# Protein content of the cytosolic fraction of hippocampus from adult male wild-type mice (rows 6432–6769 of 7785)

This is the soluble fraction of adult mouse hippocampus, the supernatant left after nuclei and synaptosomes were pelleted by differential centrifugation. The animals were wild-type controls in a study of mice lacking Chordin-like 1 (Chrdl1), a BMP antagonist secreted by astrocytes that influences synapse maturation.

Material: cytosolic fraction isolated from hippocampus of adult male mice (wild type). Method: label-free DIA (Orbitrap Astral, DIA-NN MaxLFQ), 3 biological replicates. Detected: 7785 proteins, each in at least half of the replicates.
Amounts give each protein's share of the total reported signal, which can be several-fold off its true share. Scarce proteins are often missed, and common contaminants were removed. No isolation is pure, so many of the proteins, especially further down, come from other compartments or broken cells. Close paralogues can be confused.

| Rank | Gene | Share (ppm) | Seen in | Known location |
| --- | --- | --- | --- | --- |
| 6432 | Prelp | 1 | 3/3 | secreted and extracellular space |
| 6433 | Txnrd3 | 1 | 3/3 | cytoplasm and nucleus |
| 6434 | Tmem135 | 1 | 3/3 | mitochondrion and peroxisome |
| 6435 | Dcp2 | 1 | 3/3 | cytoplasm and p-body |
| 6436 | Gcfc2 | 1 | 3/3 | nucleus and nucleoplasm |
| 6437 | Tifa | 1 | 2/3 | cytoplasm |
| 6438 | Crtc2 | 1 | 3/3 | cytoplasm and nucleus |
| 6439 | Fnip1 | 1 | 3/3 | lysosome and cytoplasm |
| 6440 | Ttll7 | 1 | 3/3 | cell projection and cilium |
| 6441 | Mpp7 | 1 | 2/3 | membrane and lateral cell membrane |
| 6442 | Ndfip1 | 1 | 3/3 | endosome membrane and Golgi |
| 6443 | Mrps28 | 1 | 2/3 | mitochondrion |
| 6444 | Heatr6 | 1 | 3/3 |  |
| 6445 | Lemd3 | 1 | 3/3 | nucleus |
| 6446 | Pxmp2 | 1 | 2/3 | peroxisome |
| 6447 | Fdx2 | 1 | 2/3 | mitochondrion |
| 6448 | Mre11 | 1 | 3/3 | nucleus and chromosome |
| 6449 | Rabl3 | 1 | 3/3 |  |
| 6450 | Nat1 | 1 | 3/3 | cytoplasm |
| 6451 | Ccne1 | 1 | 2/3 | nucleus |
| 6452 | Fam114a1 | 1 | 3/3 | cytoplasm |
| 6453 | Rpp14 | 1 | 3/3 | nucleus and nucleolus |
| 6454 | Hsbp1 | 1 | 2/3 | nucleus |
| 6455 | Atp9b | 1 | 3/3 | Golgi |
| 6456 | Pard6b | 1 | 3/3 | cytoplasm and cell membrane |
| 6457 | Chd5 | 1 | 3/3 | nucleus and chromosome |
| 6458 | Slc13a3 | 1 | 3/3 | cell membrane |
| 6459 | Gtf2h4 | 1 | 3/3 | nucleus |
| 6460 | Nup107 | 1 | 3/3 | nucleus and nuclear pore complex |
| 6461 | Mgst1 | 1 | 2/3 | endoplasmic reticulum and mitochondrion |
| 6462 | Mrpl53 | 1 | 2/3 | mitochondrion |
| 6463 | Ptgs1 | 1 | 2/3 | microsome membrane and endoplasmic reticulum |
| 6464 | Tor1aip2 | 1 | 3/3 |  |
| 6465 | Tbc1d16 | 1 | 3/3 |  |
| 6466 | Siah1a | 1 | 3/3 | cytoplasm and nucleus |
| 6467 | Ptprc | 1 | 3/3 | cell membrane and membrane raft |
| 6468 | Ighg2b | 0.99 | 3/3 | cell membrane and secreted |
| 6469 | Slc13a5 | 0.99 | 3/3 | cell membrane |
| 6470 | Pex10 | 0.99 | 2/3 | peroxisome |
| 6471 | Tmem132e | 0.99 | 3/3 | membrane |
| 6472 | Kcnc2 | 0.99 | 3/3 | cell membrane and membrane |
| 6473 | Rchy1 | 0.99 | 3/3 | nucleus and cytoplasm |
| 6474 | Pcbp4 | 0.99 | 3/3 | cytoplasm |
| 6475 | Csrp2 | 0.98 | 2/3 | nucleus |
| 6476 | Prmt2 | 0.98 | 3/3 | cytoplasm and nucleus |
| 6477 | Ccser2 | 0.98 | 3/3 | cytoplasm and cytoskeleton |
| 6478 | Gpr107 | 0.98 | 3/3 | cell membrane and Golgi |
| 6479 | Fgfr1 | 0.98 | 3/3 | cell membrane and nucleus |
| 6480 | Stag2 | 0.98 | 3/3 | nucleus and chromosome |
| 6481 | Rbm27 | 0.98 | 3/3 | cytoplasm and nucleus |
| 6482 | Rnft2 | 0.98 | 3/3 | membrane |
| 6483 | Rps4l | 0.98 | 3/3 |  |
| 6484 | Nxph1 | 0.98 | 3/3 | secreted |
| 6485 | Tmem237 | 0.98 | 3/3 | membrane and cell projection |
| 6486 | Hmgb3 | 0.98 | 3/3 | nucleus and chromosome |
| 6487 | Kank1 | 0.98 | 3/3 | cytoplasm and cell cortex |
| 6488 | Srd5a3 | 0.97 | 3/3 | endoplasmic reticulum |
| 6489 | Slc7a6os | 0.97 | 3/3 | cytoplasm and nucleus |
| 6490 | Adh1 | 0.97 | 3/3 | cytoplasm |
| 6491 | Dnajc17 | 0.97 | 3/3 | cytoplasm and nucleus |
| 6492 | Elovl4 | 0.97 | 3/3 | endoplasmic reticulum |
| 6493 | Phactr4 | 0.97 | 3/3 | cytoplasm and cell projection |
| 6494 | Slc43a2 | 0.97 | 3/3 | cell membrane and basolateral cell membrane |
| 6495 | Fam20b | 0.97 | 3/3 | Golgi |
| 6496 | Ttc8 | 0.97 | 3/3 | cytoplasm and cytoskeleton |
| 6497 | Rab32 | 0.96 | 3/3 | mitochondrion and cytoplasmic vesicle |
| 6498 | Pan3 | 0.96 | 3/3 | cytoplasm and p-body |
| 6499 | Sike1 | 0.96 | 3/3 | cytoplasm |
| 6500 | Hgsnat | 0.96 | 3/3 | lysosome |
| 6501 | Akap11 | 0.96 | 3/3 |  |
| 6502 | Itga3 | 0.95 | 3/3 | cell membrane and cell projection |
| 6503 | Bco2 | 0.95 | 2/3 | mitochondrion |
| 6504 | Synj2 | 0.95 | 3/3 | cytoplasm and cell membrane |
| 6505 | Mrps18b | 0.95 | 2/3 | mitochondrion |
| 6506 | Igf1r | 0.95 | 3/3 | cell membrane |
| 6507 | Stmn4 | 0.95 | 2/3 | Golgi and cell projection |
| 6508 | Ano3 | 0.95 | 3/3 | cell membrane |
| 6509 | Ubtd2 | 0.95 | 3/3 | cytoplasm |
| 6510 | Mnat1 | 0.94 | 3/3 | nucleus |
| 6511 | Efhd1 | 0.94 | 2/3 | mitochondrion |
| 6512 | Sult1a1 | 0.94 | 3/3 | cytoplasm |
| 6513 | Atf2 | 0.94 | 3/3 | nucleus and cytoplasm |
| 6514 | Tsr1 | 0.94 | 3/3 | nucleus and nucleolus |
| 6515 | Npm3 | 0.94 | 3/3 | nucleus and nucleolus |
| 6516 | Plppr1 | 0.94 | 2/3 | cell membrane and cell projection |
| 6517 | Arhgap27 | 0.94 | 3/3 | cytoplasm and membrane |
| 6518 | Decr2 | 0.93 | 3/3 | peroxisome |
| 6519 | Ifit3 | 0.93 | 3/3 | cytoplasm and mitochondrion |
| 6520 | Grb14 | 0.93 | 3/3 | cytoplasm and endosome membrane |
| 6521 | Klhdc7a | 0.93 | 3/3 | membrane |
| 6522 | Selenop | 0.93 | 3/3 | secreted |
| 6523 | Lrp11 | 0.93 | 3/3 | membrane |
| 6524 | Exosc5 | 0.93 | 3/3 | nucleus and nucleolus |
| 6525 | Ankrd45 | 0.93 | 2/3 | cytoplasm and midbody |
| 6526 | Rerg | 0.93 | 3/3 | cytoplasm |
| 6527 | Sec61g | 0.93 | 3/3 | endoplasmic reticulum |
| 6528 | Zdbf2 | 0.93 | 3/3 |  |
| 6529 | Cdk20 | 0.92 | 3/3 | nucleus and cytoplasm |
| 6530 | Itgb1bp1 | 0.92 | 3/3 | nucleus and cytoplasm |
| 6531 | Morf4l1 | 0.92 | 3/3 | nucleus |
| 6532 | Fbxo9 | 0.92 | 3/3 | cytoplasm |
| 6533 | Mrps17 | 0.92 | 2/3 | mitochondrion |
| 6534 | Ints9 | 0.92 | 3/3 | nucleus and cytoplasm |
| 6535 | Bcl10 | 0.92 | 3/3 | cytoplasm and membrane raft |
| 6536 | Rigi | 0.92 | 3/3 | cytoplasm and cell projection |
| 6537 | Igha | 0.92 | 2/3 |  |
| 6538 | Gtf2h2 | 0.92 | 3/3 | nucleus |
| 6539 | Slx9 | 0.92 | 3/3 | nucleus and nucleolus |
| 6540 | Hectd2 | 0.91 | 3/3 |  |
| 6541 | Sesn1 | 0.91 | 3/3 | nucleus and cytoplasm |
| 6542 | Rbm28 | 0.91 | 3/3 | nucleus and nucleolus |
| 6543 | Mapkbp1 | 0.91 | 3/3 | cytoplasm and nucleus |
| 6544 | Polr2d | 0.91 | 3/3 | nucleus |
| 6545 | Srxn1 | 0.91 | 3/3 | cytoplasm |
| 6546 | Bcl7a | 0.91 | 3/3 |  |
| 6547 | Pdpn | 0.91 | 3/3 | membrane and cell projection |
| 6548 | Nfkb2 | 0.91 | 3/3 | nucleus and cytoplasm |
| 6549 | Ints6 | 0.91 | 3/3 | nucleus and chromosome |
| 6550 | Slc25a17 | 0.9 | 3/3 | cytoplasm and peroxisome |
| 6551 | Lrch3 | 0.9 | 3/3 | cytoplasm |
| 6552 | Clp1 | 0.9 | 3/3 | nucleus |
| 6553 | Pan2 | 0.9 | 3/3 | cytoplasm and p-body |
| 6554 | Kiaa0319 | 0.9 | 3/3 | cell membrane and early endosome membrane |
| 6555 | Erf | 0.9 | 3/3 | nucleus |
| 6556 | Plxna3 | 0.89 | 3/3 | cell membrane |
| 6557 | Mrpl58 | 0.89 | 2/3 | mitochondrion |
| 6558 | Cep131 | 0.89 | 3/3 | cytoplasm and cytoskeleton |
| 6559 | Tnrc6c | 0.89 | 3/3 |  |
| 6560 | Nat8f1 | 0.89 | 2/3 | membrane |
| 6561 | Scube1 | 0.88 | 3/3 | secreted and cell membrane |
| 6562 | Trmu | 0.88 | 2/3 | mitochondrion |
| 6563 | Glyr1 | 0.88 | 3/3 | nucleus and chromosome |
| 6564 | Mcm7 | 0.88 | 3/3 | nucleus and chromosome |
| 6565 | Slc24a3 | 0.88 | 3/3 | cell membrane |
| 6566 | Mrps10 | 0.87 | 2/3 | mitochondrion |
| 6567 | Nhsl1 | 0.87 | 3/3 |  |
| 6568 | Wdr55 | 0.87 | 3/3 | nucleus and nucleolus |
| 6569 | Unc119b | 0.87 | 3/3 | cell projection and cilium |
| 6570 | Msrb3 | 0.87 | 2/3 | endoplasmic reticulum |
| 6571 | Serpind1 | 0.87 | 3/3 |  |
| 6572 | Borcs7 | 0.87 | 3/3 | lysosome |
| 6573 | Slc29a1 | 0.87 | 3/3 | basolateral cell membrane and apical cell membrane |
| 6574 | Myorg | 0.87 | 3/3 | nucleus and endoplasmic reticulum |
| 6575 | Zfp638 | 0.87 | 3/3 |  |
| 6576 | Hs6st3 | 0.86 | 3/3 | membrane |
| 6577 | Tubgcp6 | 0.86 | 3/3 | cytoplasm and cytoskeleton |
| 6578 | Ptcd2 | 0.86 | 2/3 | mitochondrion |
| 6579 | 2700097O09Rik | 0.86 | 3/3 |  |
| 6580 | Pomk | 0.86 | 3/3 | endoplasmic reticulum |
| 6581 | Abca9 | 0.86 | 3/3 | membrane |
| 6582 | F11r | 0.86 | 3/3 | cell junction and tight junction |
| 6583 | Ighg3 | 0.86 | 3/3 |  |
| 6584 | Galnt2 | 0.86 | 3/3 | Golgi and secreted |
| 6585 | Golm1 | 0.86 | 3/3 | Golgi |
| 6586 | Adam9 | 0.85 | 3/3 | cell membrane |
| 6587 | Mrpl49 | 0.85 | 2/3 | mitochondrion |
| 6588 | Lss | 0.85 | 3/3 | endoplasmic reticulum |
| 6589 | Akr1c18 | 0.85 | 3/3 | cytoplasm |
| 6590 | Bag3 | 0.85 | 3/3 | nucleus and cytoplasm |
| 6591 | Eif2ak2 | 0.84 | 3/3 | cytoplasm and nucleus |
| 6592 | Togaram1 | 0.84 | 3/3 | cell projection and cilium |
| 6593 | Mcm3ap | 0.84 | 3/3 | cytoplasm and nucleus |
| 6594 | Map2k3 | 0.84 | 3/3 |  |
| 6595 | Nsd1 | 0.84 | 3/3 | nucleus and chromosome |
| 6596 | Rel | 0.84 | 3/3 | nucleus |
| 6597 | Bloc1s1 | 0.84 | 3/3 | mitochondrion and cytoplasm |
| 6598 | Pcdhb17 | 0.84 | 2/3 |  |
| 6599 | Rgl2 | 0.84 | 3/3 |  |
| 6600 | Tyw1 | 0.84 | 2/3 |  |
| 6601 | Gng10 | 0.84 | 3/3 | cell membrane |
| 6602 | Scgn | 0.83 | 3/3 | cytoplasm and secreted |
| 6603 | Adcy6 | 0.83 | 3/3 | cell membrane and cell projection |
| 6604 | Dscaml1 | 0.83 | 3/3 | cell membrane and synapse |
| 6605 | Abcc5 | 0.83 | 2/3 | basolateral cell membrane and Golgi |
| 6606 | Dock2 | 0.83 | 3/3 | endomembrane system and cytoplasm |
| 6607 | Grwd1 | 0.83 | 3/3 | nucleus and nucleolus |
| 6608 | Dhx8 | 0.83 | 3/3 | nucleus |
| 6609 | Gm20547 | 0.83 | 3/3 |  |
| 6610 | Crebbp | 0.83 | 3/3 | cytoplasm and nucleus |
| 6611 | Cemip2 | 0.83 | 2/3 | cell membrane |
| 6612 | Ptma | 0.83 | 3/3 | nucleus |
| 6613 | Sypl2 | 0.83 | 3/3 | membrane |
| 6614 | Pds5a | 0.83 | 3/3 | nucleus |
| 6615 | Prmt6 | 0.83 | 3/3 | nucleus |
| 6616 | Kdm4b | 0.83 | 3/3 | nucleus |
| 6617 | Rprd2 | 0.82 | 3/3 |  |
| 6618 | Pxk | 0.82 | 3/3 | cytoplasm and cell membrane |
| 6619 | Dnaaf9 | 0.82 | 3/3 |  |
| 6620 | Large1 | 0.82 | 3/3 | Golgi |
| 6621 | Zfpl1 | 0.82 | 3/3 | Golgi |
| 6622 | Lrp4 | 0.82 | 3/3 | cell membrane |
| 6623 | Creg2 | 0.82 | 3/3 | secreted |
| 6624 | Ift27 | 0.81 | 3/3 | cell projection and cilium |
| 6625 | Mme | 0.81 | 2/3 | cell membrane |
| 6626 | Ada | 0.81 | 3/3 | cell membrane and cell junction |
| 6627 | Sin3a | 0.81 | 3/3 | nucleus and nucleolus |
| 6628 | Selenos | 0.81 | 3/3 | endoplasmic reticulum and cytoplasm |
| 6629 | Tgfb2 | 0.81 | 3/3 | secreted and extracellular space |
| 6630 | Adnp | 0.81 | 3/3 | nucleus and chromosome |
| 6631 | Tmem198 | 0.81 | 2/3 | membrane and cell membrane |
| 6632 | Rsl1d1 | 0.81 | 3/3 | nucleus and nucleolus |
| 6633 | Kank2 | 0.81 | 3/3 | cytoplasm and mitochondrion |
| 6634 | Cnn2 | 0.81 | 2/3 |  |
| 6635 | Fam8a1 | 0.8 | 3/3 |  |
| 6636 | Kcnj11 | 0.8 | 2/3 | membrane |
| 6637 | Mlh1 | 0.79 | 2/3 | nucleus and chromosome |
| 6638 | Smim18 | 0.79 | 2/3 |  |
| 6639 | Bnip2 | 0.79 | 3/3 | cytoplasm and perinuclear region |
| 6640 | Colgalt1 | 0.79 | 3/3 | endoplasmic reticulum |
| 6641 | Scin | 0.79 | 3/3 | cytoplasm and cytoskeleton |
| 6642 | Nadsyn1 | 0.79 | 3/3 |  |
| 6643 | Adgra1 | 0.79 | 2/3 | membrane |
| 6644 | Hdac10 | 0.79 | 3/3 | cytoplasm and nucleus |
| 6645 | Cln6 | 0.79 | 3/3 |  |
| 6646 | Pyroxd1 | 0.78 | 3/3 | nucleus and cytoplasm |
| 6647 | Samtor | 0.78 | 3/3 |  |
| 6648 | Armcx4 | 0.78 | 3/3 |  |
| 6649 | Pnp2 | 0.78 | 2/3 |  |
| 6650 | Fbxo11 | 0.78 | 3/3 | nucleus and chromosome |
| 6651 | Sdhaf1 | 0.78 | 2/3 | mitochondrion |
| 6652 | Def8 | 0.78 | 3/3 |  |
| 6653 | Spred3 | 0.78 | 3/3 | cell membrane |
| 6654 | C8g | 0.78 | 2/3 | secreted and target cell membrane |
| 6655 | Nhp2 | 0.78 | 3/3 | nucleus and nucleolus |
| 6656 | Dhx16 | 0.77 | 3/3 |  |
| 6657 | Pigo | 0.77 | 3/3 | endoplasmic reticulum |
| 6658 | Tspyl5 | 0.77 | 3/3 |  |
| 6659 | Hltf | 0.77 | 3/3 | cytoplasm and nucleus |
| 6660 | Dcp1b | 0.77 | 3/3 | cytoplasm and nucleus |
| 6661 | Phyh | 0.77 | 3/3 | peroxisome |
| 6662 | Fam107a | 0.77 | 3/3 | nucleus and cytoplasm |
| 6663 | Ss18l1 | 0.77 | 3/3 | nucleus and chromosome |
| 6664 | Pecr | 0.77 | 2/3 | peroxisome |
| 6665 | Prdm8 | 0.77 | 3/3 | nucleus |
| 6666 | Cdc42ep1 | 0.77 | 3/3 | endomembrane system and cytoplasm |
| 6667 | Mrpl30 | 0.77 | 2/3 | mitochondrion |
| 6668 | Rsrc1 | 0.77 | 3/3 | nucleus and cytoplasm |
| 6669 | Snx8 | 0.77 | 2/3 | early endosome membrane |
| 6670 | Znf667 | 0.77 | 3/3 | nucleus |
| 6671 | Ift80 | 0.76 | 3/3 | cytoplasm and cytoskeleton |
| 6672 | Xiap | 0.76 | 3/3 | cytoplasm and nucleus |
| 6673 | Serinc3 | 0.76 | 3/3 | cell membrane and Golgi |
| 6674 | Mavs | 0.76 | 2/3 | mitochondrion and peroxisome |
| 6675 | Antxr1 | 0.76 | 3/3 | cell membrane and cell projection |
| 6676 | Bicd1 | 0.76 | 3/3 | Golgi |
| 6677 | Slc39a4 | 0.76 | 2/3 | cell membrane and recycling endosome membrane |
| 6678 | Ess2 | 0.76 | 3/3 | nucleus |
| 6679 | Josd1 | 0.76 | 3/3 | cell membrane and cytoplasm |
| 6680 | Pold2 | 0.76 | 3/3 | nucleus |
| 6681 | Cdan1 | 0.76 | 3/3 | cytoplasm and nucleus |
| 6682 | Il6st | 0.76 | 3/3 | cell membrane |
| 6683 | Bet1l | 0.75 | 3/3 | Golgi |
| 6684 | Pkn2 | 0.75 | 3/3 | cytoplasm and nucleus |
| 6685 | Fmo1 | 0.75 | 3/3 | endoplasmic reticulum |
| 6686 | Lrp8 | 0.75 | 3/3 | cell membrane and secreted |
| 6687 | Atxn1 | 0.75 | 3/3 | cytoplasm and nucleus |
| 6688 | Pex3 | 0.75 | 3/3 | peroxisome |
| 6689 | Zfyve26 | 0.75 | 3/3 | cytoplasm and cytoskeleton |
| 6690 | Dyrk2 | 0.75 | 2/3 | cytoplasm and nucleus |
| 6691 | Igsf1 | 0.75 | 3/3 | membrane and secreted |
| 6692 | Pdgfrb | 0.75 | 3/3 | cell membrane and cytoplasmic vesicle |
| 6693 | Tp53bp2 | 0.75 | 3/3 | cytoplasm and perinuclear region |
| 6694 | Dnajc12 | 0.75 | 3/3 | cytoplasm |
| 6695 | Sppl2b | 0.74 | 3/3 | cell membrane and Golgi |
| 6696 | Foxo1 | 0.74 | 3/3 | cytoplasm and nucleus |
| 6697 | Mfap3l | 0.74 | 2/3 | cell membrane and nucleus |
| 6698 | Pdzd11 | 0.74 | 3/3 | cytoplasm and cell junction |
| 6699 | Steap1 | 0.74 | 2/3 | endosome membrane and cell membrane |
| 6700 | Mrpl20 | 0.74 | 2/3 | mitochondrion |
| 6701 | Foxo3 | 0.74 | 3/3 | cytoplasm and cytosol |
| 6702 | Setd6 | 0.73 | 3/3 | nucleus |
| 6703 | Sgf29 | 0.73 | 3/3 | nucleus |
| 6704 | Fcho1 | 0.73 | 3/3 | membrane and clathrin-coated pit |
| 6705 | Phykpl | 0.73 | 3/3 | mitochondrion |
| 6706 | Apba3 | 0.73 | 3/3 | cytoplasm and perinuclear region |
| 6707 | Serpina3n | 0.72 | 3/3 | secreted |
| 6708 | Spag1 | 0.72 | 3/3 | cytoplasm and dynein axonemal particle |
| 6709 | Arfrp1 | 0.72 | 3/3 | Golgi |
| 6710 | Med23 | 0.72 | 3/3 | nucleus |
| 6711 | Mettl2 | 0.72 | 3/3 | cytoplasm |
| 6712 | Dpep1 | 0.72 | 2/3 | apical cell membrane and cell projection |
| 6713 | Tlcd1 | 0.72 | 2/3 | cell membrane |
| 6714 | Plekhb2 | 0.72 | 2/3 | recycling endosome membrane |
| 6715 | Aif1 | 0.72 | 2/3 | cytoplasm and cytoskeleton |
| 6716 | Smarcd3 | 0.72 | 3/3 | nucleus |
| 6717 | Helz | 0.72 | 3/3 | nucleus |
| 6718 | Sil1 | 0.72 | 3/3 | endoplasmic reticulum |
| 6719 | Aqp11 | 0.72 | 2/3 | endoplasmic reticulum and cytoplasmic vesicle membrane |
| 6720 | Adarb1 | 0.72 | 3/3 | nucleus and nucleolus |
| 6721 | Otulinl | 0.72 | 3/3 | cytoplasm and endoplasmic reticulum |
| 6722 | Cox17 | 0.72 | 3/3 | mitochondrion and cytoplasm |
| 6723 | Fut9 | 0.71 | 3/3 | Golgi |
| 6724 | Kctd2 | 0.71 | 3/3 |  |
| 6725 | Dab2 | 0.71 | 3/3 | cytoplasmic vesicle and clathrin-coated vesicle membrane |
| 6726 | Ints1 | 0.71 | 3/3 | nucleus |
| 6727 | Trip6 | 0.71 | 3/3 | cytoplasm and cytoskeleton |
| 6728 | Znf385a | 0.71 | 3/3 | cytoplasm and nucleus |
| 6729 | Yipf3 | 0.71 | 3/3 | cell membrane and Golgi |
| 6730 | Clgn | 0.71 | 2/3 | endoplasmic reticulum |
| 6731 | Myo16 | 0.71 | 3/3 | cytoplasm |
| 6732 | Samd14 | 0.71 | 3/3 |  |
| 6733 | Tmem63a | 0.71 | 3/3 | lysosome and early endosome membrane |
| 6734 | Fam185a | 0.7 | 2/3 |  |
| 6735 | Srebf2 | 0.7 | 3/3 | endoplasmic reticulum and Golgi |
| 6736 | Slain1 | 0.7 | 3/3 | cytoplasm and cytoskeleton |
| 6737 | Sesn2 | 0.7 | 3/3 | cytoplasm |
| 6738 | Arhgap18 | 0.7 | 3/3 | cytoplasm |
| 6739 | Vangl2 | 0.7 | 2/3 | cell membrane |
| 6740 | Pacc1 | 0.7 | 3/3 | cell membrane |
| 6741 | CSN1S1 | 0.7 | 2/3 |  |
| 6742 | Mrps11 | 0.7 | 2/3 | mitochondrion |
| 6743 | Asb13 | 0.7 | 3/3 |  |
| 6744 | Nr1d1 | 0.69 | 3/3 | nucleus and cytoplasm |
| 6745 | Myoc | 0.69 | 2/3 | secreted and Golgi |
| 6746 | Vps54 | 0.69 | 3/3 | Golgi and membrane |
| 6747 | Gse1 | 0.69 | 3/3 |  |
| 6748 | Kcnh1 | 0.69 | 2/3 | cell membrane and nucleus |
| 6749 | Stx3 | 0.69 | 3/3 | membrane and photoreceptor inner segment |
| 6750 | Itpr2 | 0.69 | 3/3 | endoplasmic reticulum and cytoplasmic vesicle |
| 6751 | Bcl9 | 0.69 | 3/3 | nucleus |
| 6752 | Znf512 | 0.69 | 3/3 | nucleus |
| 6753 | Tmem87b | 0.69 | 3/3 | Golgi |
| 6754 | Klhl8 | 0.69 | 3/3 |  |
| 6755 | Ugt1a7 | 0.69 | 3/3 | endoplasmic reticulum |
| 6756 | Gemin8 | 0.69 | 3/3 | nucleus and gem |
| 6757 | Ntan1 | 0.68 | 3/3 | cytoplasm |
| 6758 | Igfbp4 | 0.68 | 2/3 | secreted |
| 6759 | Sphk1 | 0.68 | 3/3 | cytoplasm and endosome membrane |
| 6760 | Slc6a20a | 0.68 | 3/3 | apical cell membrane |
| 6761 | Rhobtb2 | 0.68 | 3/3 |  |
| 6762 | TCAIM | 0.68 | 2/3 | mitochondrion |
| 6763 | Ap5b1 | 0.67 | 3/3 |  |
| 6764 | Sirt1 | 0.67 | 3/3 | nucleus and pml body |
| 6765 | Cnot8 | 0.67 | 3/3 | cytoplasm and nucleus |
| 6766 | Setd1a | 0.67 | 3/3 | nucleus and chromosome |
| 6767 | Neu4 | 0.67 | 3/3 | cell membrane and endoplasmic reticulum |
| 6768 | Gm21985 | 0.67 | 3/3 |  |
| 6769 | Chml | 0.67 | 3/3 | cytoplasm and cytosol |